Title: Calcyphosin-2 (CAPS2) in Homo sapiens

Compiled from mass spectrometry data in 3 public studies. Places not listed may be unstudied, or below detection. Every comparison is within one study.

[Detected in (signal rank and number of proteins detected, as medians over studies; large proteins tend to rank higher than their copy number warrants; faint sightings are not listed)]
- trophectoderm stem cells: no. 620 of 3000 (1 study)
- ovarian tumor: no. 4300 of 8900 (1 study)

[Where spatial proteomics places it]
- nucleus: NCI-H2009 cells